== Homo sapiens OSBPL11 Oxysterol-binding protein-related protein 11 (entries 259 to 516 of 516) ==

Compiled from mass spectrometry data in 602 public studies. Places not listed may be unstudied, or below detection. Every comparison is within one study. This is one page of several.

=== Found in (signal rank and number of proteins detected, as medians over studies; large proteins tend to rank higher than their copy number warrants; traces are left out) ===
* T47D cells  no. 3600 of 6400 (2 studies, 2700 to 4600)
* MelJuSo cells  no. 3700 of 6700 (1 study)
* LS174T cells  no. 3600 of 6000 (1 study)
* A549-ACE2 cells (Homo sapiens with Severe acute respiratory syndrome-related coronavirus)  no. 3200 of 4800 (1 study)
* SNU-C5 cells (Homo sapiens with Escherichia coli)  no. 4400 of 9100 (1 study)
* MDA-MB-231 cells  no. 3700 of 6200 (11 studies, middle half 3400 to 4100)
* A-498 cells  no. 4000 of 7400 (1 study)
* HEL92.1.7 cells  no. 3500 of 5800 (1 study)
* iPSC-derived neuronal cells  no. 4100 of 7600 (1 study)
* DU145 cells  no. 3700 of 6200 (2 studies, 3600 to 3700)
* Huh7 cells (Homo sapiens with SARS coronavirus)  no. 3700 of 6500 (1 study)
* THP-1 macrophages  no. 3500 of 5600 (4 studies, 2700 to 3900)
* iPSC-derived dopaminergic neurons  no. 4400 of 8800 (1 study)
* AML cells  no. 3600 of 5800 (2 studies, 3300 to 3800)
* HFFF-TERT fibroblasts (Homo sapiens with human cytomegalovirus)  no. 4000 of 7300 (1 study)
* KURAMOCHI cells  no. 3300 of 5100 (1 study)
* PNT1A cells  no. 3400 of 5300 (1 study)
* KG-1 cells  no. 3600 of 6000 (1 study)
* U937 cells  no. 4000 of 7300 (1 study)
* A549-ACE2 cells  no. 3600 of 5700 (2 studies, 2700 to 4400)
* peripheral blood mononuclear cells  no. 3800 of 6500 (2 studies, 3700 to 3900)
* EA.hy926 cells  no. 4200 of 7900 (2 studies, 4100 to 4200)
* LNCaP cells  no. 3800 of 6600 (3 studies, 2400 to 4300)
* neural stem cells  no. 4300 of 8400 (2 studies, 4200 to 4500)
* Caco-2 cells (Homo sapiens with Severe acute respiratory syndrome coronavirus 2)  no. 4100 of 7400 (1 study)
* DKFZ-BT66 cells  no. 3600 of 5700 (1 study)
* MV4-11 cells  no. 4300 of 8400 (2 studies, 4100 to 4600)
* K029A cells  no. 3900 of 6600 (1 study)
* SNU-C5 cells  no. 4200 of 8000 (1 study)
* dermal lymphatic endothelial cells  no. 3200 of 4600 (1 study)
* brain organoids (Homo sapiens with Oropouche virus)  no. 3400 of 5200 (1 study)
* cerebral organoids  no. 4100 of 7500 (3 studies, 2300 to 5000)
* H441 cells  no. 4200 of 7700 (2 studies, 3500 to 4900)
* HPNE cells  no. 3400 of 4900 (1 study)
* LS180 cells  no. 5000 of 11000 (1 study)
* embryoid bodies  no. 4100 of 7200 (1 study)
* endothelial colony forming cells  no. 4400 of 8300 (1 study)
* HFFF-TERT fibroblasts (Homo sapiens with Human betaherpesvirus 5)  no. 4000 of 7000 (2 studies)
* MCF7 and T47D cells  no. 4100 of 7400 (1 study)
* melanoma cells  no. 4200 of 7400 (1 study)
* KG-1a cells  no. 3700 of 6000 (1 study)
* iPSC-derived myoblasts  no. 3700 of 5700 (1 study)
* RC-K8 cells  no. 4300 of 7800 (1 study)
* LNCaP AI cells  no. 4000 of 6700 (1 study)
* MEL202 R625G-DEG cells  no. 4300 of 7900 (1 study)
* Huh7 cells (Homo sapiens with MERS coronavirus)  no. 4000 of 6900 (1 study)
* liver sinusoidal endothelial cells  no. 4000 of 6800 (1 study)
* iPSC-derived cardiac cells  no. 4000 of 6800 (1 study)
* HPAF-II cells  no. 3400 of 4900 (1 study)
* leukemic stem/progenitor cells  no. 4300 of 7800 (1 study)
* colon mucosa  no. 3400 of 4900 (1 study)
* dermal microvascular endothelial cells  no. 4000 of 6700 (2 studies, 3700 to 4300)
* bronchial epithelial cells (Homo sapiens with Severe acute respiratory syndrome-related coronavirus)  no. 3600 of 5400 (1 study)
* Mono-Mac-6 cells  no. 3800 of 6000 (1 study)
* CD34+ hematopoietic stem/progenitor cells  no. 4100 of 7000 (1 study)
* bronchial epithelial cells (Homo sapiens with Severe acute respiratory syndrome coronavirus 2)  no. 3600 of 5400 (1 study)
* SU.86.86 cells  no. 4400 of 7900 (1 study)
* valve interstitial cells  no. 4300 of 7600 (1 study)
* fibroblasts (Homo sapiens with Human betaherpesvirus 5)  no. 4100 of 6900 (1 study)
* foreskin fibroblasts  no. 4200 of 7200 (1 study)
* SET-2 cells  no. 3800 of 5900 (1 study)
* liver spheroids  no. 3800 of 5900 (1 study)
* A375R cells  no. 3800 of 5600 (1 study)
* BT-549 cells  no. 4300 of 7200 (2 studies)
* jejunal enterocytes  no. 4000 of 6200 (1 study)
* A549-hACE2 cells (Homo sapiens with Severe acute respiratory syndrome coronavirus 2)  no. 4100 of 6700 (1 study)
* SK-N-BE(2) cells (Homo sapiens with Human alphaherpesvirus 3)  no. 3800 of 5600 (1 study)
* dermal fibroblasts  no. 4000 of 6200 (4 studies, 480 to 4600)
* mobilized peripheral blood CD34+ cells  no. 4600 of 8300 (1 study)
* bone marrow mesenchymal stromal cells  no. 3900 of 5800 (1 study)
* AsPC-1 cells  no. 4200 of 6700 (1 study)
* Merkel cell carcinoma xenograft tumor (Homo sapiens with Mus musculus)  no. 5300 of 11000 (1 study)
* VL-17A cells  no. 4000 of 6100 (1 study)
* ML-2 cells  no. 3900 of 5800 (1 study)
* myocardium  no. 4000 of 6000 (1 study)
* 22Rv1 cells  no. 4300 of 7000 (2 studies, 4200 to 4300)
* SW620 cells  no. 4300 of 7200 (2 studies, 4000 to 4600)
* Calu-3 cells (Homo sapiens with Severe acute respiratory syndrome coronavirus 2)  no. 4400 of 7400 (3 studies, 4100 to 5200)
* A549-hACE2 cells  no. 4200 of 6700 (1 study)
* DKFZ-BT40 cells  no. 3900 of 5600 (1 study)
* bronchial epithelial cells  no. 3800 of 5500 (1 study)
* adrenal gland  no. 4100 of 6300 (1 study)
* intestinal epithelial cell monolayers  no. 3800 of 5500 (1 study)
* white matter  no. 4300 of 6900 (1 study)
* mesangial cells  no. 4300 of 6800 (1 study)
* medulloblastoma tumor  no. 4700 of 8300 (1 study)
* SK-MEL-2 cells  no. 4200 of 6600 (1 study)
* EOL-1 cells  no. 4000 of 5900 (1 study)
* OV81.2 cells  no. 4400 of 7200 (1 study)
* medulloblastoma  no. 4600 of 7700 (2 studies, 4600 to 4700)
* N/TERT-1 keratinocytes  no. 4400 of 6900 (1 study)
* LP-1 cells  no. 4900 of 8100 (1 study)
* pancreatic tumor  no. 4900 of 8200 (2 studies, 3800 to 6000)
* lung adenocarcinoma cells  no. 4500 of 7100 (2 studies, 3300 to 5800)
* NB4 cells  no. 4200 of 6000 (1 study)
* gastric cancer cell lines  no. 4700 of 7500 (1 study)
* 2-cell embryo  no. 4200 of 6100 (1 study)
* GSC456 glioblastoma stem cells  no. 4500 of 7000 (1 study)
* retinal pigment epithelium  no. 4600 of 7100 (1 study)
* LPS141 cells  no. 4500 of 6600 (1 study)
* Calu-3 cells  no. 4800 of 7400 (2 studies, 4400 to 5200)
* EBC-1 cells  no. 4700 of 7100 (1 study)
* BE(2)-C cells  no. 4800 of 7400 (1 study)
* patient-derived tumoroids  no. 4600 of 6600 (1 study)
* colon organoids  no. 4900 of 7500 (1 study)
* VCaP cells  no. 4800 of 7100 (1 study)
* OPM-2 cells  no. 5100 of 8100 (1 study)
* prostate cancer organoids  no. 4800 of 7100 (1 study)
* liver metastasis  no. 4900 of 7000 (1 study)
* breast  no. 5100 of 7300 (1 study)
* aortic endothelial cells  no. 5600 of 8600 (1 study)
* prefrontal cortex  no. 5600 of 8500 (1 study)
* hippocampal graft (Homo sapiens with Mus musculus)  no. 5300 of 7600 (1 study)
* lung endothelial cells  no. 5600 of 8500 (1 study)
* TT cells  no. 5500 of 8100 (1 study)
* kidney endothelial cells  no. 5600 of 8500 (1 study)
* brain endothelial cells  no. 5700 of 8500 (1 study)
* cardiac endothelial cells  no. 5700 of 8400 (1 study)
* SW1463 cells  no. 5700 of 8600 (1 study)
* Mast97 cells  no. 5800 of 8700 (1 study)
* blood outgrowth endothelial cells  no. 5700 of 8300 (1 study)
* liver endothelial cells  no. 5800 of 8400 (1 study)

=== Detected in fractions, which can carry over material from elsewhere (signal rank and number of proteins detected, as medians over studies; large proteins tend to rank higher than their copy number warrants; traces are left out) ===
* A549 cells, late endosomes (Homo sapiens with Influenza A virus)  no. 1200 of 7200 (1 study)
* PC-3 cells, membranes  no. 1200 of 4600 (1 study)
* HEK293F cells, cytoplasm  no. 1500 of 5700 (1 study)

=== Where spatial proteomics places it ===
* cytosol (UniProt gives late endosome membrane and Golgi)  SGBS adipocytes, A549 cells
* Golgi apparatus, including endosome and lysosome  NCI-H322 cells
* plasma membrane (UniProt gives late endosome membrane and Golgi)  iNeurons

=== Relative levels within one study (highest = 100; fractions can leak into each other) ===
* RKO cells 100, induced pluripotent stem cells 79, HT-29 cells 56
* COR-L24 cells 100, KYSE-270 cells 39, SU.86.86 cells 28, TT cells 15
* HEK293T cells 100, RPE1 cells 59, HCT116 cells 59, U2OS cells 55
* A431 cells 100, SK-MEL-147 cells 91, NCI-H1975 cells 80, SK-MEL-2 cells 77, down to K562 cells 18
* PANC-1 cells 100, Panc 10.05 cells 85, MIA PaCa-2 cells 70, HPAC cells 48, down to AsPC-1 cells 22
* OVSAHO cells 100, NIH:OVCAR-3 cells 74, JHOC-5 cells 68, SK-OV-3 cells 57, down to IGROV1 cells 23
* fractions of HEK293T cells: SEC61b-positive ER membrane vesicles 100, microsomes 51, whole 49

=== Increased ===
* 17-AAG vs DMSO, in wild-type cells — human cultured cell line — 2.2× (n=3)
* rosiglitazone vs solvent control — adipocytes differentiated in culture from stromal vascular fraction cells of human subcutaneous adipose tissue — 3.5× (n=7)
* induced hepatocytes vs iPSCs, both control — induced hepatocytes differentiated from human iPSCs in culture vs human induced pluripotent stem cells — 1.9× (n=5)
* day 1 vs day 0 of neuronal differentiation — H9 human embryonic stem cells differentiating into induced neurons by NGN2 induction — 1.4× (n=2)
* day 2 vs day 0 of neuronal differentiation — H9 human embryonic stem cells differentiating into induced neurons by NGN2 induction — 1.4× (n=2)
* MYLIP knockdown vs non-targeting control — lysosomes isolated by Lyso-IP from human K562 CRISPRi cells (total lysosomal extract) — 1.3× (n=3)
* imatinib-resistant ImR vs parental K562, both drug-free — human K562 chronic myeloid leukemia cells and their imatinib-resistant derivative ImR — 1.4× (n=4)
* palbociclib alone (enlarged) vs palbociclib plus Torin1 for 6 days — human RPE1 cells arrested in G1 with palbociclib — 1.3× (n=3)
* rosiglitazone vs DMSO (8 days) — in vitro differentiated human SGBS adipocytes — 1.6× (n=3)
* PMA-differentiated M0 macrophages vs undifferentiated THP-1 monocytes — PMA-differentiated human THP-1 macrophages vs human THP-1 cells — 2.8× (n=3)
* prostratin vs untreated — human U1 promonocytic cells latently infected with HIV-1 — 1.6× (n=3)
* H2O2 (20 min) vs untreated — chromatin fraction of human U2OS cells — 1.7× (n=4)
* prostratin vs untreated — human U937 promonocytic cells — 1.4× (n=3)

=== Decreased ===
* 22Rv1 prostate cancer cells vs benign RWPE-1 cells, both in MEM — human 22Rv1 prostate cancer cells vs human RWPE-1 benign prostate epithelial cells — 1.7× (n=3)
* NS1 G184R vs NS1 G184 virus (dsRNA-binding mutant, F103/M106 background) — human A549 cells — 1.6× (n=6)
* MRPS27 knockout vs wild type — human HEK293 cells — 1.5× (n=4)
* MARCHF6 knockout vs non-targeting control — human HEK293T cells — 1.4× (n=3)
* HNF4A DNA-binding domain deletion vs wild type, at day 9 — hepatic progenitor cells (day 9 of differentiation) derived from human embryonic stem cells — 1.6× (n=4)
* day 60 vs day 5 of maturation, cTnC D65A mutant — human iPSC-derived cardiomyocytes — 2.3× (n=3)
* day 28 of neuronal differentiation vs undifferentiated iPSCs — human KOLF2.1J iPSCs differentiated into neurons in culture — 1.7× (n=5)
* day 5 vs day 0 of doxycycline-induced NGN3 differentiation — human NGN3-inducible iPSC-derived neurons (NGN3m line) differentiated in culture — 1.7× (n=3)
* day 5 vs day 3 of doxycycline-induced NGN3 differentiation — human NGN3-inducible iPSC-derived neurons (NGN3m line) differentiated in culture — 1.6× (n=3)
* day 4 of differentiation vs day 0 iPSCs — human Ff-I01 iPSCs differentiated into hepatocyte-like cells in 2D culture — 1.4× (n=2)
* day 7 of differentiation vs day 0 iPSCs — human Ff-I01 iPSCs differentiated into hepatocyte-like cells in 2D culture — 1.6× (n=3)
* differentiation day 2 (48 h) vs proliferating myoblasts (day -1) — immortalized human KM155C25 skeletal muscle satellite cells — 1.4× (n=3)
* differentiation day 3 (72 h) vs proliferating myoblasts (day -1) — immortalized human KM155C25 skeletal muscle satellite cells — 1.4× (n=3)
* differentiation day 4 (96 h) vs proliferating myoblasts (day -1) — immortalized human KM155C25 skeletal muscle satellite cells — 1.4× (n=3)
* LNCaP prostate cancer cells vs benign RWPE-1 cells, both in MEM — human LNCaP prostate cancer cells vs human RWPE-1 benign prostate epithelial cells — 1.8× (n=3)
* co-culture with neural progenitor cells vs spheroids alone — human MCF-7 breast cancer cells FACS-sorted from 3D spheroids — 1.3× (n=4)
* doxycycline-induced EWSR1-FLI1 knockdown vs untreated — human MHH-ES-1 Ewing sarcoma cells with doxycycline-inducible EWSR1-FLI1 shRNA — 3.4× (n=3)
* 10 µM TBBPA vs DMSO (8 days) — in vitro differentiated human SGBS adipocytes — 3.3× (n=4)
* 10 µM TCBPA vs DMSO (8 days) — in vitro differentiated human SGBS adipocytes — 1.8× (n=4)
* MZ1-resistant vs parental — human SUM159 breast cancer cells — 1.9× (n=4)
* TA shRNA knockdown vs no knockdown, both with doxycycline for 9 days — human WaGa Merkel cell carcinoma cells — 2.4× (n=3)

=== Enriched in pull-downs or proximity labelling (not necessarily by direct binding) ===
* CAR-BirA BioID vs control construct — streptavidin pull-downs from human 16HBE bronchial epithelial cells — quantified only in CAR-BirA (n=4)
* biotin vs no biotin in MyrPalm-BirA* cells — streptavidin pull-downs from human cells expressing MyrPalm-BirA* — quantified only in MyrPalm plus biotin (n=4)
* MyrPalm-BirA* with biotin vs non-targeted BirA* — streptavidin pull-downs from human cells expressing MyrPalm-BirA* vs streptavidin pull-downs from human cells expressing BirA* — quantified only in MyrPalm plus biotin (n=3)
* RAF1 catalytic domain-TurboID vs GFP-TurboID, both in full medium — streptavidin pull-downs of biotinylated proteins from human cells with doxycycline-inducible TurboID fusions — 2.1× (n=3)
* FLAG-ACAD11 pull-down vs empty vector control pull-down — anti-FLAG pull-downs from human HEK293 cells — 2.7× (n=5)
* TurboID-CFTR WT pull-down vs non-transfected cells — streptavidin pull-downs of biotinylated proteins from human HEK293 cells — quantified only in TurboID-CFTR WT (n=4)
* TurboID-TMEM192 vs cytosolic TurboID-NES, both after starvation and replenishment — streptavidin pull-downs of biotinylated proteins from human Flp-In T-REx 293 cells expressing TurboID fusions — 240× (n=3)
* BirA*-LSD1 pull-down vs BirA*-NLS — streptavidin pull-downs from human HEK293T cells transiently expressing BirA* fusion proteins — 2.7× (n=3)
* APEX2-SEC12 vs APEX2 alone, in TECPR2 mutant cells — human 293T cells expressing APEX2 alone or APEX2-tagged ER exit site components — quantified only in MUT SEC12 (n=4)
* GFP-SPP anti-GFP pull-down vs GFP alone anti-GFP pull-down — immunoprecipitates from human HEK293T cells — quantified only in anti-GFP, GFP-SPP (n=3)
* IRE1α-TurboID vs V5-TurboID control, both with DMSO — streptavidin pull-downs of biotinylated proteins from human HMC-1.2 mast cell leukemia cells expressing IRE1α-TurboID vs streptavidin pull-downs of biotinylated proteins from human HMC-1.2 mast cell leukemia cells expressing V5-TurboID — quantified only in IRE1a DMSO (n=3)
* IRE1α-TurboID vs V5-TurboID control, both with tunicamycin — streptavidin pull-downs of biotinylated proteins from human HMC-1.2 mast cell leukemia cells expressing IRE1α-TurboID vs streptavidin pull-downs of biotinylated proteins from human HMC-1.2 mast cell leukemia cells expressing V5-TurboID — 2.9× (n=3)
* EV RNA-tagged pull-down vs control, 1 h co-incubation — RNA-binding protein pull-downs from human Jurkat T cells co-incubated with EVs from RBE cells — quantified only in EV RNA 1 h (n=3)
* Kv1.3-TurboID fusion pull-down vs non-TurboID control pull-down — streptavidin pull-downs of biotinylated proteins from human Jurkat T cells — quantified only in Kv1.3-TurboID (n=3)
* RPA70 pull-down vs IgG control — anti-RPA70 immunoprecipitates from FACS-sorted G1-phase human U-2 OS FUCCI cells vs anti-IgG control immunoprecipitates from FACS-sorted G1-phase human U-2 OS FUCCI cells — quantified only in RPA70 IP (n=4)
* Rab27a-APEX2 pull-down vs NES-APEX2 pull-down — streptavidin pull-downs of biotinylated proteins from human umbilical vein endothelial cells (HUVEC) — 2.2× (n=3)

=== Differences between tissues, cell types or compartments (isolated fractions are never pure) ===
* late vs early endosomes, infected without amphotericin B — Homo sapiens A549 cells — 3.1× higher (n=3)
* nuclear fraction vs cytoplasmic fraction — Homo sapiens HEK293F cells — 3.3× lower (n=4)
* HepG2 cells vs PH5CH hepatocytes — Homo sapiens — 1.6× lower (n=3)
* HT-29 cells vs iPSCs — Homo sapiens — 1.4× lower (n=3)
* KURAMOCHI vs OVSAHO cells — Homo sapiens — 2× lower (n=6)
* KURAMOCHI vs NIHOVCAR3 cells — Homo sapiens — 1.6× lower (n=6)
* nucleus vs whole cell input — human neural stem cells — 1.8× lower (n=4)
* nucleus vs cytosol — human neural stem cells — 1.7× lower (n=4)

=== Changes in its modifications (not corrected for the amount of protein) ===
* S15 phosphorylation (Q9BXB4): activation for 18 h vs unstimulated — human Jurkat T cells — 2× lower (n=3)
* S170 phosphorylation (Q9BXB4): CRP-XL (10 µg/ml, 5 min) vs resting — washed blood platelets from healthy adult volunteers — 1.7× higher (n=5)
* S172 phosphorylation (Q9BXB4): CRP-XL (10 µg/ml, 5 min) vs resting — washed blood platelets from healthy adult volunteers — 1.7× lower (n=5)
* S172 phosphorylation (Q9BXB4): 10% serum (10 min) vs untreated — human HaCaT cells — 8.5× higher (n=4)
* S172 phosphorylation (Q9BXB4): Salmonella infection (30 min) vs uninfected — human HCT116 cells — 2.8× higher (n=3)
* S172 phosphorylation (Q9BXB4): overnight delay vs direct processing, both snap-frozen — mononuclear cells from acute myeloid leukemia patient blood, snap-frozen — 2.2× higher (n=2)
* S172 phosphorylation (Q9BXB4): 2 µM rosiglitazone vs solvent control — differentiated human SGBS adipocytes at day 12 — quantified only in rosiglitazone (n=4)
* S174 phosphorylation (Q9BXB4): CT45 siRNA vs control siRNA, untreated — human 59M ovarian cancer cells — 2.1× higher (n=4)
* S174 phosphorylation (Q9BXB4): 30 min anti-IgM stimulation vs unstimulated, both with DMSO solvent — human BL-2 Burkitt lymphoma cells — 1.7× lower (n=2)
* S174 phosphorylation (Q9BXB4): 10% serum (10 min) vs untreated — human BT-474 cells — 1.6× lower (n=4)
* S174 phosphorylation (Q9BXB4): 10% serum (10 min) vs untreated — human HaCaT cells — 2.4× higher (n=4)
* S174 phosphorylation (Q9BXB4): Salmonella infection (30 min) vs uninfected — human HCT116 cells — 4.1× higher (n=3)
* S174 phosphorylation (Q9BXB4): Salmonella infection (2 h) vs uninfected — human HCT116 cells — 2.1× higher (n=3)
* S174 phosphorylation (Q9BXB4): glucagon vs vehicle — human hepatocellular carcinoma cells, phosphopeptide-enriched — 16× higher (n=4)
* S174 phosphorylation (Q9BXB4): monkeypox virus infection (24 h) vs mock — human foreskin fibroblast HFF-1 cells — 2.3× higher (n=5)
* S174 phosphorylation (Q9BXB4): activation for 18 h vs unstimulated — human Jurkat T cells — 1.7× higher (n=3)
* S174 phosphorylation (Q9BXB4): 10% serum (10 min) vs untreated — human ML-1 cells — 1.8× higher (n=4)
* S174 phosphorylation (Q9BXB4): 2 µM rosiglitazone vs solvent control — differentiated human SGBS adipocytes at day 12 — 8.7× higher (n=4)
* S177 phosphorylation (Q9BXB4): 10% serum (10 min) vs untreated — human DLD-1 cells — 14× lower (n=4)
* S177 phosphorylation (Q9BXB4): cisplatin for 24 h vs untreated, V5-CT45 cells — human OVCAR5 ovarian cancer cells — quantified only in CT45 cisplatin 24h (n=4)
* S177 phosphorylation (Q9BXB4): DYRK1A(WT)-SFB overexpression vs parental — human RPE-1 retinal pigment epithelial cells — 1.9× lower (n=4)
* S177 phosphorylation (Q9BXB4): kinase-dead DYRK1A(K188R)-SFB vs wild-type DYRK1A-SFB overexpression — human RPE-1 retinal pigment epithelial cells — 1.5× higher (n=4)
* S181 phosphorylation (Q9BXB4): 30 min anti-IgM stimulation vs unstimulated, both with DMSO solvent — human BL-2 Burkitt lymphoma cells — 1.7× lower (n=2)
* S181 phosphorylation (Q9BXB4): CRP-XL (10 µg/ml, 5 min) vs resting — washed blood platelets from healthy adult volunteers — 3.1× lower (n=5)
* S181 phosphorylation (Q9BXB4): 10% serum (10 min) vs untreated — human cardiac myocytes (HCM) in culture — 3.3× lower (n=4)
* S181 phosphorylation (Q9BXB4): 10% serum (10 min) vs untreated — human DLD-1 cells — 1.8× lower (n=4)
* S181 phosphorylation (Q9BXB4): 10% serum (10 min) vs untreated — human HaCaT cells — 2.7× lower (n=4)
* S181 phosphorylation (Q9BXB4): Salmonella infection (30 min) vs uninfected — human HCT116 cells — 2.9× lower (n=3)
* S181 phosphorylation (Q9BXB4): Salmonella infection for 2 h vs 30 min — human HCT116 cells — 1.9× higher (n=3)
* S181 phosphorylation (Q9BXB4): 14H SGK inhibitor vs DMSO, both with IGF1 — human HEK293 cells — 1.5× lower (n=3)
* S181 phosphorylation (Q9BXB4): glucagon vs vehicle — human hepatocellular carcinoma cells, phosphopeptide-enriched — 5.9× lower (n=4)
* S181 phosphorylation (Q9BXB4): activation for 15 min vs unstimulated — human Jurkat T cells — 1.6× lower (n=3)
* S181 phosphorylation (Q9BXB4): PIM3 overexpression vs control — human liver cancer cells — 5× lower (n=3)
* S181 phosphorylation (Q9BXB4): 10% serum (10 min) vs untreated — human MIA PaCa-2 cells — 1.8× lower (n=4)
* S181 phosphorylation (Q9BXB4): 10% serum (10 min) vs untreated — human ML-1 cells — 2.5× lower (n=4)
* S181 phosphorylation (Q9BXB4): brigatinib (2.5 µM, 24 h) vs untreated — human OVCAR-8 ovarian cancer cells — 1.8× higher (n=3)
* S181 phosphorylation (Q9BXB4): okadaic acid vs untreated — human retinal pigment epithelial cells — 2.4× higher (n=3)
* S181 phosphorylation (Q9BXB4): DYRK1A(WT)-SFB overexpression vs parental — human RPE-1 retinal pigment epithelial cells — 1.3× lower (n=4)
* S181 phosphorylation (Q9BXB4): 4 days vs 0 min of differentiation — human pluripotent stem cells differentiating into cerebral organoids — 1.6× lower (n=4)
* S181 phosphorylation (Q9BXB4): 8 days vs 0 min of differentiation — human pluripotent stem cells differentiating into cerebral organoids — 1.4× lower (n=4)
* S181 phosphorylation (Q9BXB4): LB-100 (4 µM, 12 h) vs untreated — human SW-480 colorectal adenocarcinoma cells — 1.8× lower (n=4)
* S181 phosphorylation (Q9BXB4): lipid-tethered Siglec-9 glycopolypeptide vs vehicle, both with LPS for 5 min — CMAS knockout THP-1 macrophages stimulated with LPS — 1.5× lower (n=3)
* S189 phosphorylation (Q9BXB4): CT45 siRNA vs control siRNA, untreated — human 59M ovarian cancer cells — 2× lower (n=4)
* S189 phosphorylation (Q9BXB4): Salmonella infection (30 min) vs uninfected — human HCT116 cells — 1.5× higher (n=3)
* S189 phosphorylation (Q9BXB4): advanced heart failure vs non-failing control — left ventricle myocardium of adult humans — 1.8× lower (n=8)
* S189 phosphorylation (Q9BXB4): glucagon vs vehicle — human hepatocellular carcinoma cells, phosphopeptide-enriched — 11× higher (n=4)
* S189 phosphorylation (Q9BXB4): monkeypox virus infection (12 h) vs mock — human foreskin fibroblast HFF-1 cells — 3.9× higher (n=5)
* S189 phosphorylation (Q9BXB4): calcium ionophore-derived EVs (30 min) vs PBS — human HMEC-1 microvascular endothelial cells — 1.8× lower (n=3)
* S189 phosphorylation (Q9BXB4): vvDD-IL2 vaccinia virus infection vs mock — human PANC-1 pancreatic carcinoma cells — 1.5× lower (n=4)
* S189 phosphorylation (Q9BXB4): GLP-1 (100 nM) vs buffer with 10 mM glucose — human pancreatic islets from an organ donor — 1.8× lower (n=4)
* S189 phosphorylation (Q9BXB4): DYRK1A(WT)-SFB overexpression vs parental — human RPE-1 retinal pigment epithelial cells — 1.5× lower (n=4)
* S189 phosphorylation (Q9BXB4): 2 µM rosiglitazone vs solvent control — differentiated human SGBS adipocytes at day 12 — 5.8× higher (n=4)
* S189 phosphorylation (Q9BXB4): differentiated adipocytes (solvent) vs preadipocytes — differentiated human SGBS adipocytes at day 12 vs human SGBS preadipocytes — 3.6× lower (n=4)
* S189 phosphorylation (Q9BXB4): 1 day vs 0 min of differentiation — human pluripotent stem cells differentiating into cerebral organoids — 1.5× higher (n=4)
* S189 phosphorylation (Q9BXB4): 4 days vs 0 min of differentiation — human pluripotent stem cells differentiating into cerebral organoids — 2.8× higher (n=4)
* S189 phosphorylation (Q9BXB4): 8 days vs 0 min of differentiation — human pluripotent stem cells differentiating into cerebral organoids — 2.6× higher (n=4)
* S189 phosphorylation (Q9BXB4): 10 µM L41 (72 h) vs untreated — human U251 glioblastoma cells — 2× lower (n=4)
* S286 phosphorylation (Q9BXB4): 30 min anti-IgM stimulation vs unstimulated, both with DMSO solvent — human BL-2 Burkitt lymphoma cells — 2.1× higher (n=2)
* S286 phosphorylation (Q9BXB4): okadaic acid vs untreated — human retinal pigment epithelial cells — 1.3× higher (n=3)
* T27 phosphorylation (Q9BXB4): 30 min anti-IgM stimulation vs unstimulated, both with DMSO solvent — human BL-2 Burkitt lymphoma cells — 1.7× lower (n=2)
* T27 phosphorylation (Q9BXB4): orthochromatic stage vs polychromatophilic stage — FACS-sorted erythroid cells from in vitro differentiation of human CD34+ hematopoietic stem and progenitor cells — 5.6× lower (n=4)
* T27 phosphorylation (Q9BXB4): vvDD-IL2 vaccinia virus infection vs mock — human PANC-1 pancreatic carcinoma cells — 1.7× lower (n=4)
* T27 phosphorylation (Q9BXB4): 4 days vs 0 min of differentiation — human pluripotent stem cells differentiating into cerebral organoids — 1.7× lower (n=4)
* T27 phosphorylation (Q9BXB4): 8 days vs 0 min of differentiation — human pluripotent stem cells differentiating into cerebral organoids — 1.7× lower (n=4)
* T27 phosphorylation (Q9BXB4): 10 µM ALGERNON (72 h) vs untreated — human U251 glioblastoma cells — 1.5× higher (n=4)